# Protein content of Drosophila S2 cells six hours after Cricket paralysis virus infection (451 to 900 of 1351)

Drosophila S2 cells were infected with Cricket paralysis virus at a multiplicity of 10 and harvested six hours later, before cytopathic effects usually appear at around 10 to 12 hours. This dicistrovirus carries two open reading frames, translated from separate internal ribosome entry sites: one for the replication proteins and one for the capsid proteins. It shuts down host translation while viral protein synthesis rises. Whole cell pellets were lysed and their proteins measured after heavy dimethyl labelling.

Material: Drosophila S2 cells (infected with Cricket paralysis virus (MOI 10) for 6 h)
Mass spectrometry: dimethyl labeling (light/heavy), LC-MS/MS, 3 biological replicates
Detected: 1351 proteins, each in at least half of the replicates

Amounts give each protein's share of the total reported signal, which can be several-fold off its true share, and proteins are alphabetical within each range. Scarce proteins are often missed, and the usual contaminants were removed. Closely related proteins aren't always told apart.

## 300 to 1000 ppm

| symbol | protein |
| --- | --- |
| Acbp1 | Acyl-CoA binding protein 1, isoform A |
| Aldh7A1 | aldehyde dehydrogenase (NAD(+)) |
| anon-WO0118547.327 | Uncharacterized protein, isoform A |
| Arp2 | Actin-related protein 2 |
| BEST:LD29996 | GH21273p |
| Cand1 | Cullin-associated NEDD8-dissociated protein 1 |
| cass | Apoptosis inhibitor 5 homolog |
| CG4572-RC | Carboxypeptidase |
| cib | Ciboulot, isoform A |
| CkIIalpha | Casein kinase II subunit alpha |
| cora | Protein 4.1 homolog |
| CtsK1 | 26-29kD-proteinase |
| Cyt-c-p | Cytochrome c-2 |
| Dek | Protein DEK |
| Dhc64C | Dynein heavy chain, cytoplasmic |
| dHspB8 | LD37169p |
| Dmel\CG6180 | GH25425p |
| dpa | DNA replication licensing factor MCM4 |
| Imp | IGF-II mRNA-binding protein |
| iPLA2-VIA | phospholipase A2 |
| Lasp | LIM and SH3 domain protein Lasp |
| M9PCA2 | Acetyltransferase component of pyruvate dehydrogenase complex |
| mor | Brahma associated protein 155 kDa |
| Non2 | LD45195p |
| p47 | GH01724p |
| Pdhb | Pyruvate dehydrogenase E1 component subunit beta, mitochondrial |
| Pfdn6 | Probable prefoldin subunit 6 |
| pic | DNA damage-binding protein 1 |
| Ref1 | LD24793p |
| RPA3 | GEO08380p1 |
| RpLP0-like | Ribosome assembly factor mrt4 |
| Rpn11 | 26S proteasome non-ATPase regulatory subunit 14 |
| RpS30 | Ribosomal protein S30, isoform A |
| RpS5a/RpS5b | Small ribosomal subunit protein uS7A |
| Septin1 | Septin-1 |
| sgl | UDP-glucose 6-dehydrogenase |
| shv | DnaJ homolog shv |
| su(r) | Dihydropyrimidine dehydrogenase [NADP(+)] |
| Tst1 | Sulfurtransferase |

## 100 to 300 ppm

| symbol | protein name |
| --- | --- |
| 128up | Guanylate binding protein 128up |
| Acat2 | Acetyl-CoA acetyltransferase 2 |
| Acc | Acetyl-CoA carboxylase, isoform B |
| Adi1 | Acireductone dioxygenase |
| AdSL | Adenylosuccinate lyase |
| Adss | Adenylosuccinate synthetase |
| AIMP1 | AaRS-interacting multifunctional protein 1 |
| AIMP2 | Probable aminoacyl tRNA synthase complex-interacting multifunctional protein 2 |
| Ak2 | Adenylate kinase 2 |
| ALiX | ALG-2 interacting protein X |
| alph | Alphabet, isoform A |
| Amun | Amun, isoform A |
| anon-WO0172774.138 | GM09977p |
| AP-1-2beta | AP complex subunit beta |
| AP-2alpha | AP-2 complex subunit alpha |
| Apt1 | palmitoyl-protein hydrolase |
| Ar4 | LD24696p |
| Arc42 | Short-chain specific acyl-CoA dehydrogenase, mitochondrial |
| Arf4 | ADP ribosylation factor 4 |
| ArgRS | Probable arginine--tRNA ligase, cytoplasmic |
| Arp1 | Actin-related protein 1 |
| Arp3 | Actin-related protein 3 |
| Arpc3A | Actin-related protein 2/3 complex subunit 3 |
| Arpc4 | Actin-related protein 2/3 complex subunit 4 |
| Ars2 | Serrate RNA effector molecule homolog |
| ATPsyndelta | ATP synthase F(1) complex subunit delta, mitochondrial |
| ATPsyngamma | ATP synthase subunit gamma, mitochondrial |
| Bcat | Branched-chain-amino-acid aminotransferase |
| BcDNA:RE63412 | E2 ubiquitin-conjugating enzyme |
| ben | Ubiquitin-conjugating enzyme E2 N |
| BEST:GH11240 | Bifunctional purine biosynthesis protein ATIC |
| beta-PheRS | Phenylalanine--tRNA ligase beta subunit |
| beta-Spec | Spectrin beta chain |
| Bub3 | Mitotic checkpoint protein BUB3 |
| bur | GMP synthase (glutamine-hydrolyzing) |
| Cbs | Cystathionine beta-synthase |
| Cdc37 | Hsp90 co-chaperone Cdc37 |
| CG10417 | Probable protein phosphatase CG10417 |
| CG11005 | LD44221p |
| cg1316 | RE70333p |
| CG13364 | Translation machinery-associated protein 7 homolog |
| CG30491;CG30495 | NADP-retinol dehydrogenase |
| CG5033 | Ribosome biogenesis protein BOP1 homolog |
| CG5356 | U6 snRNA-associated Sm-like protein LSm4 |
| CG5721 | Armadillo repeat-containing protein 6 homolog |
| CG7483 | Eukaryotic initiation factor 4A-III |
| CG8635 | Zinc finger CCCH domain-containing protein 15 homolog |
| CG9112 | Reticulocalbin-3 |
| CG9705 | Cold shock domain-containing protein CG9705 |
| Chro | Chromator, isoform A |
| CIAPIN1 | Anamorsin homolog |
| cindr | CIN85 and CD2AP related, isoform C |
| Ciz1 | Ciz1 zinc finger protein, isoform A |
| Clc | Clathrin light chain |
| clu | Protein clueless |
| Cortactin | Cortactin, isoform A |
| Cp190 | Centrosome-associated zinc finger protein Cp190 |
| Cpsf5 | Cleavage and polyadenylation specificity factor subunit 5 |
| Cpsf6 | Cleavage and polyadenylation specificity factor subunit 6 |
| CSN4 | COP9 signalosome complex subunit 4 |
| CtsF | Cathepsin F |
| CtsL1 | Cathepsin L1 |
| Cyfip | Cytoplasmic FMR1-interacting protein |
| CysRS | Cysteine--tRNA ligase, cytoplasmic |
| D1 | Chromosomal protein D1 |
| Dak1 | UMP-CMP kinase |
| DCTN2-p50 | Dynactin subunit 2 |
| dgt2 | Augmin complex subunit dgt2 |
| Dhpr | Dihydropteridine reductase |
| Dhx15 | ATP-dependent RNA helicase DHX15 homolog |
| Dlc90F | Dynein light chain Tctex-type |
| Dlst | Dihydrolipoyllysine-residue succinyltransferase component of 2-oxoglutarate dehydrogenase complex, mitochondrial |
| Dmel\CG10418 | U6 snRNA-associated Sm-like protein LSm2 |
| Dmel\CG10527 | Farnesoic acid O-methyl transferase domain-containing protein |
| Dmel\CG10565 | LD23875p |
| Dmel\CG11151 | GEO07753p1 |
| Dmel\CG1236 | Glyoxylate reductase/hydroxypyruvate reductase |
| Dmel\CG1440 | Bleomycin hydrolase |
| Dmel\CG1532 | Uncharacterized protein, isoform A |
| Dmel\CG17597 | propanoyl-CoA C-acyltransferase |
| Dmel\CG1902 | SD04017p |
| Dmel\CG1943 | GEO05313p1 |
| Dmel\CG4390 | S-formylglutathione hydrolase |
| Dmel\CG4849 | 116 kDa U5 small nuclear ribonucleoprotein component |
| Dmel\CG5290 | FI02004p |
| Dmel\CG5787 | LD23647p |
| Dmel\CG5854 | LD23561p |
| Dmel\CG6028 | GH23390p |
| Dmel\CG7054 | GH14779p |
| Dmel\CG7789 | 3'(2'),5'-bisphosphate nucleotidase 1 |
| Dmel\CG8003 | LD35289p |
| Dmel\CG8149 | LD31448p |
| Dmel\CG8993 | GEO01508p1 |
| Dmel\CG9135 | CG9135 protein |
| Dmel\CG9281 | ATP-binding cassette sub-family F member 2 |
| Dmel\CG9391 | Inositol-1-monophosphatase |
| Dmel\CG9577 | Delta(3,5)-Delta(2,4)-dienoyl-CoA isomerase, mitochondrial |
| DnaJ-1 | DnaJ protein homolog 1 |
| dod | Putative peptidyl-prolyl cis-trans isomerase dodo |
| eIF2beta | Eukaryotic translation initiation factor 2 subunit 2 |
| eIF3f1 | Eukaryotic translation initiation factor 3 subunit F-1 |
| eIF3l | Eukaryotic translation initiation factor 3 subunit L |
| eIF4B | Eukaryotic initiation factor 4B |
| eIF4E1 | Eukaryotic translation initiation factor 4E1 |
| eIF5 | Eukaryotic translation initiation factor 5 |
| EloB | Elongin-B |
| EloC | Elongin-C |
| Elp4 | Elongator complex protein 4 |
| endos | Endosulfine, isoform A |
| epsilonCOP | Coatomer subunit epsilon |
| ERp44 | Endoplasmic reticulum protein 44, isoform C |
| fax | Failed axon connections |
| Fpps | Farnesyl pyrophosphate synthase |
| Fs(2)Ket | Importin subunit beta |
| Gar1 | H/ACA ribonucleoprotein complex subunit 1 |
| GCC88 | GRIP and coiled-coil domain containing 88 kDa |
| GlnRS | Probable glutamine--tRNA ligase |
| Glo1 | Lactoylglutathione lyase |
| Glyp | Glycogen phosphorylase |
| GMF | Glia maturation factor |
| Gmppb | Mannose-1-phosphate guanylyltransferase catalytic subunit beta |
| Gpdh1 | Glycerol-3-phosphate dehydrogenase [NAD(+)], cytoplasmic |
| GS | Glutathione synthetase |
| GstD5 | Glutathione S-transferase D5 |
| GstD9 | Glutathione S transferase D9, isoform A |
| GstE2 | Glutathione S transferase E2 |
| GstE3 | FI01423p |
| GstO2 | Glutathione S transferase O2, isoform B |
| GstT1 | Glutathione S transferase T1 |
| GstT4 | GH16740p |
| Hat1 | Histone acetyltransferase type B catalytic subunit |
| HDAC1 | Histone deacetylase HDAC1 |
| Hex-A | Hexokinase |
| HINT1 | Histidine triad nucleotide binding protein 1, isoform B |
| HmgD | High mobility group protein D |
| Hmgs | Hydroxymethylglutaryl-CoA synthase |
| Hsdl2 | Hydroxysteroid dehydrogenase-like protein 2 |
| Hsp23 | Heat shock protein 23 |
| Hsp26 | Heat shock protein 26 |
| Hsp27 | Heat shock protein 27 |
| Idh3b | Isocitric dehydrogenase subunit beta |
| janA | Sex-regulated protein janus-A |
| Kap-alpha3 | Importin subunit alpha |
| Klp10A | Kinesin-like protein Klp10A |
| Klp61F | Kinesin-like protein Klp61F |
| kst | Karst, isoform A |
| l(1)G0334 | Pyruvate dehydrogenase E1 component subunit alpha |
| lark | RNA-binding protein lark |
| larp | La-related protein 1 |
| Ldh | L-lactate dehydrogenase |
| LeuRS | leucine--tRNA ligase |
| lig | Protein lingerer |
| lwr | Dorsal interacting protein 4 |
| Map60 | LD02709p |
| mbf1 | Multiprotein Bridging Factor 1 |
| Mcm3 | DNA replication licensing factor Mcm3 |
| Mcm5 | DNA replication licensing factor Mcm5 |
| Mcm6 | DNA replication licensing factor Mcm6 |
| Mcm7 | DNA replication licensing factor Mcm7 |
| me31B | ATP-dependent RNA helicase me31b |
| Men-b | Malic enzyme |
| mgr | Prefoldin subunit 3 |
| Mi-2 | Chromodomain-helicase-DNA-binding protein Mi-2 homolog |
| mRpL12 | GM03767p |
| msps | Protein mini spindles |
| mts | Serine/threonine-protein phosphatase PP2A |
| ncd | Protein claret segregational |
| ND-ACP | Acyl carrier protein, mitochondrial |
| Nepl3 | LD31822p |
| nesd | Protein nessun dorma |
| NHP2 | H/ACA ribonucleoprotein complex subunit 2 |
| Nmt | Glycylpeptide N-tetradecanoyltransferase |
| nonA | Protein no-on-transient A |
| Nop10 | H/ACA ribonucleoprotein complex subunit 3 |
| Nrd1 | FI23714p1 |
| Nsf2 | Vesicle-fusing ATPase 2 |
| Nt5b | 5' nucleotidase B, isoform E |
| NUCB1 | Nucleobindin 1 |
| Nup50 | Nuclear pore complex protein Nup50 |
| Ote | Otefin |
| p38b | Mitogen-activated protein kinase p38b |
| P58IPK | LD25575p |
| P5CDh1 | Multifunctional fusion protein |
| Pabp2 | Polyadenylate-binding protein 2 |
| PDCD-5 | GEO07442p1 |
| Pect | ethanolamine-phosphate cytidylyltransferase |
| Pef | GH27120p |
| Pfas | Phosphoribosylformylglycinamidine synthase |
| Pfdn2 | Probable prefoldin subunit 2 |
| Pfdn5 | Probable prefoldin subunit 5 |
| Pgi | Glucose-6-phosphate isomerase |
| pix | Protein Pixie |
| Pmm2 | Phosphomannomutase |
| pod1 | Coronin |
| polo | Serine/threonine-protein kinase polo |
| porin | Voltage-dependent anion-selective channel |
| Pp1-87B/Pp1-13C | Serine/threonine-protein phosphatase alpha-2 isoform |
| PpD3 | protein-serine/threonine phosphatase |
| Prosbeta3 | Proteasome subunit beta type-3 |
| Prps | Ribose-phosphate pyrophosphokinase 2 |
| Prx5 | Peroxiredoxin-5 |
| Prx6a | 1-Cys peroxiredoxin |
| ps | RNA-binding protein Pasilla |
| Psat | Phosphoserine aminotransferase |
| r | Multifunctional protein r |
| r-l | Uridine 5'-monophosphate synthase |
| Rab1 | FI01544p |
| Rab11 | Rab11 |
| Rad23 | UV excision repair protein RAD23 |
| Rae1 | Protein Rae1 |
| RanBP3 | LD02979p |
| Rbp1 | RNA-binding protein 1 |
| rngo | AT13091p |
| RnrS | Ribonucleoside-diphosphate reductase subunit M2 |
| Roe1 | GrpE protein homolog, mitochondrial |
| Rop | Protein ROP |
| RpL29 | Large ribosomal subunit protein eL29 |
| RpL37A | Large ribosomal subunit protein eL43 |
| Rpn10 | 26S proteasome non-ATPase regulatory subunit 4 |
| Rpn12 | 26S proteasome non-ATPase regulatory subunit 8 |
| Rpn13 | Proteasomal ubiquitin receptor ADRM1 homolog |
| RpS21 | Small ribosomal subunit protein eS21 |
| RpS29 | Small ribosomal subunit protein uS14 |
| rush | Pleckstrin homology domain-containing family F member 1 homolog |
| salsa | RNA helicase aquarius |
| Sar1 | small monomeric GTPase |
| SC35 | LD32469p |
| SdhA | Succinate dehydrogenase [ubiquinone] flavoprotein subunit, mitochondrial |
| Sec13 | Protein SEC13 homolog |
| Septin2 | Septin-2 |
| sesB | ADP,ATP carrier protein |
| Set | Protein SET |
| Sil1 | Nucleotide exchange factor Sil1 |
| SkpA | GEO01111p1 |
| sle | Protein slender lobes |
| SmB | Small nuclear ribonucleoprotein-associated protein B |
| SmD2 | Probable small nuclear ribonucleoprotein Sm D2 |
| SmD3 | Small nuclear ribonucleoprotein Sm D3 |
| SmE | Probable small nuclear ribonucleoprotein E |
| smid | MIP20544p |
| Snx1 | FI18122p1 |
| Snx6 | Sorting nexin |
| SPARC | BM-40 |
| SpdS | Spermidine synthase, isoform A |
| Srp14 | Signal recognition particle 14 kDa protein |
| Srp54k | Signal recognition particle 54 kDa protein |
| Srp68 | Signal recognition particle subunit SRP68 |
| Srp72 | Signal recognition particle subunit SRP72 |
| SrpRalpha | Signal recognition particle receptor subunit alpha homolog |
| Ssrp | FACT complex subunit Ssrp1 |
| Su(var)205 | Heterochromatin protein 1 |
| Sucb | Succinyl-CoA ligase subunit beta |
| Tbcb | Tubulin-binding cofactor B |
| TfIIS | Transcription elongation factor S-II |
| TrpRS | Tryptophan--tRNA ligase, cytoplasmic |
| trsn | Translin |
| tsu | RNA-binding protein 8A |
| Txl | AT08565p |
| tzn | hydroxyacylglutathione hydrolase |
| Uba5 | Ubiquitin-like modifier-activating enzyme 5 |
| Ufm1 | Ubiquitin-fold modifier 1 |
| Ugp | UTP--glucose-1-phosphate uridylyltransferase |
| und | Methionine aminopeptidase 2 |
| UQCR-C1 | Mitochondrial-processing peptidase subunit beta |
| Urod | Uroporphyrinogen decarboxylase |
| Usp7 | Ubiquitin carboxyl-terminal hydrolase 7 |
| Vha44 | V-type proton ATPase subunit C |
| VhaSFD | V-type proton ATPase subunit H |
| vnc | N-terminal amino-acid N(alpha)-acetyltransferase NatA |
| Vps26 | Vacuolar protein sorting-associated protein 26 |
| Vps35 | Vacuolar protein sorting-associated protein 35 |
| Vps60 | Charged multivesicular body protein 5 |
| Wdfy2 | LD41958p |
| yps | LD37574p |

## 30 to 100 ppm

| symbol | name |
| --- | --- |
| Acat1 | Acetyl-CoA acetyltransferase 1, isoform A |
| Acn | Acinus, isoform A |
| Actn | Alpha-actinin, sarcomeric |
| Adk2 | Adenosine kinase |
| AIMP3 | AaRS-interacting multifunctional protein 3 |
| alien | COP9 signalosome complex subunit 2 |
| alpha-PheRS | Phenylalanine--tRNA ligase alpha subunit |
| Apl | Apollo, isoform B |
| ArfGAP3 | ADP-ribosylation factor GTPase activating protein 3, isoform E |
| Arpc5 | Actin-related protein 2/3 complex subunit 5 |
| AspRS-m | Aspartyl-tRNA synthetase, mitochondrial, isoform A |
| Atpalpha | Sodium/potassium-transporting ATPase subunit alpha |
| Atx2 | Ataxin-2 homolog |
| Bap55 | Brahma associated protein 55kD |
| Brr2 | U5 small nuclear ribonucleoprotein 200 kDa helicase |
| BVR | TA01656p1 |
| CalpB | Calpain-B |
| Cbp80 | Nuclear cap-binding protein subunit 1 |
| cDIP | Common Dpr-interacting protein |
| ced-6 | PTB domain-containing adapter protein ced-6 |
| cer | Crammer |
| CG2200 | Probable alpha-aspartyl dipeptidase |
| CG2396 | FI03455p |
| CG3760 | Protein CDV3 homolog |
| CG6693 | J domain-containing protein CG6693 |
| CG6724 | Ribosome biogenesis protein WDR12 homolog |
| CG8810 | GEO02273p1 |
| CG8891 | Inosine triphosphate pyrophosphatase |
| CkIIbeta | Casein kinase II subunit beta |
| clone 2.45 | Large proline-rich protein BAG6 |
| Cnx99A | Calnexin 99A, isoform A |
| Coprox | Oxygen-dependent coproporphyrinogen-III oxidase |
| coro | Coronin |
| CSN3 | COP9 signalosome complex subunit 3 |
| CSN5 | COP9 signalosome complex subunit 5 |
| Ctps | CTP synthase |
| Cul4 | Cullin-4A |
| DhpD | Guanine deaminase |
| dHYPK | GEO07882p1 |
| Dmel\CG12321 | Proteasome assembly chaperone 2 |
| Dmel\CG12909 | CG12909 protein |
| Dmel\CG14434 | CG14434-PA |
| Dmel\CG2915 | Zinc carboxypeptidase A 1 |
| Dmel\CG31548 | Ketoreductase domain-containing protein |
| Dmel\CG7519 | Uncharacterized protein, isoform B |
| Dmel\CG8778 | SD19268p |
| Dmel\CG9330 | ATP-binding cassette sub-family F member 3 |
| Dmel\CG9344 | U6 snRNA-associated Sm-like protein LSm6 |
| Dmel\CG9953 | Serine protease K12H4.7 |
| dMEMO | Protein MEMO1 |
| drk | Growth factor receptor-bound protein 2 |
| Drp1 | dynamin GTPase |
| Dsp1 | High mobility group protein DSP1 |
| eIF1A | Eukaryotic translation initiation factor 4C |
| Elp5 | Elongator complex protein 5 |
| Fnta | Protein farnesyltransferase/geranylgeranyltransferase type-1 subunit alpha |
| Frl | Formin-like protein |
| gammaTub23C | Tubulin gamma-1 chain |
| Gart | Trifunctional purine biosynthetic protein adenosine-3 |
| Gdh | Glutamate dehydrogenase, mitochondrial |
| glu | Structural maintenance of chromosomes protein |
| Grx5 | Glutaredoxin-related protein 5, mitochondrial |
| hfw | Protein halfway |
| Hibch | 3-hydroxyisobutyryl-CoA hydrolase, mitochondrial |
| HmgZ | High mobility group protein Z |
| ics | Ras suppressor protein 1 |
| Idh3g | Isocitrate dehydrogenase (NAD(+)) 3 non-catalytic subunit gamma, isoform C |
| Ilk | Integrin linked kinase, isoform A |
| Ipo9 | Importin-9 |
| Iswi | Chromatin-remodeling complex ATPase chain Iswi |
| kek4 | KEKKON4 |
| Klc | Kinesin light chain |
| l(1)G0020 | RNA cytidine acetyltransferase |
| l(2)gl | Lethal(2) giant larvae protein |
| lap | Phosphatidylinositol-binding clathrin assembly protein LAP |
| LSm1 | U6 snRNA-associated Sm-like protein LSm1 |
| mad2 | Mitotic spindle assembly checkpoint protein MAD2A |
| MAP1A | Methionine aminopeptidase 1 |
| Mecr | Enoyl-[acyl-carrier-protein] reductase, mitochondrial |
| mEFTs | Elongation factor Ts, mitochondrial |
| Mfe2 | Peroxisomal multifunctional enzyme type 2 |
| Mkk4 | mitogen-activated protein kinase kinase |
| mod(mdg4) | Modifier of mdg4 |
| mre11 | Double-strand break repair protein |
| mRpL23 | Large ribosomal subunit protein uL23m |
| msn | non-specific serine/threonine protein kinase |
| mtSSB | Single-stranded DNA-binding protein, mitochondrial |
| Naprt | Nicotinate phosphoribosyltransferase |
| nito | RNA-binding protein spenito |
| nocte | No circadian temperature entrainment, isoform D |
| Nup62 | Nuclear pore glycoprotein p62 |
| PAPLA1 | Phosphatidic acid phospholipase A1, isoform B |
| parvin | GH23568p |
| Pex19 | Peroxin-19 |
| Pfdn1 | GEO07746p1 |
| PhLP2 | Phosducin-like protein 2 |
| Plap | Phospholipase A2 activator protein, isoform A |
| PPP4R2r | Serine/threonine-protein phosphatase 4 regulatory subunit 2 |
| Rab2 | Ras-related protein Rab-2 |
| Rab6 | Ras-related protein Rab6 |
| RfC38 | Replication factor C subunit 3 |
| Rho1 | Ras-like GTP-binding protein Rho1 |
| robl | Dynein light chain roadblock |
| Rox8 | Rox8, isoform B |
| Saf-B | Scaffold attachment factor B, isoform B |
| Sgt1 | CG9617 protein |
| Slik | Sterile20-like kinase, isoform F |
| SMC2 | Structural maintenance of chromosomes protein |
| SmD1 | Probable small nuclear ribonucleoprotein Sm D1 |
| snf | U1 small nuclear ribonucleoprotein A |
| snRNP-U1-70K | U1 small nuclear ribonucleoprotein 70 kDa |
| SNRPG | Probable small nuclear ribonucleoprotein G |
| Snx3 | Sorting nexin-3 |
| Spt5 | Transcription elongation factor SPT5 |
| Srlp | LP03547p |
| Srp54 | LD29830p |
| Srp9 | Signal recognition particle 9 kDa protein |
| Ssb-c31a | RNA polymerase II transcriptional coactivator |
| stai | RH02809p |
| strat | Guanine nucleotide exchange factor MSS4 homolog |
| sw | Cytoplasmic dynein 1 intermediate chain |
| tacc | Transforming acidic coiled-coil protein, isoform E |
| Tina-1 | Troponin C-akin-1 protein |
| tral | Trailer hitch, isoform E |
| Ts | Thymidylate synthase |
| TSG101 | Tumor suppressor protein 101 |
| tws | Protein phosphatase PP2A 55 kDa regulatory subunit |
| U2af50 | Splicing factor U2AF 50 kDa subunit |
| Ubc10 | Ubiquitin-conjugating enzyme E2-18 kDa |
| Uev1A | GEO06356p1 |
| Vha13 | V-type proton ATPase subunit G |
| vimar | GTPase-GDP dissociation stimulator vimar |
| Vps29 | Vacuolar protein sorting-associated protein 29 |
| Vps4 | vesicle-fusing ATPase |
| Vta1 | Vacuolar protein sorting-associated protein VTA1 homolog |
| zetaCOP | Coatomer subunit zeta |
| Zpr1 | Zinc finger protein ZPR1 |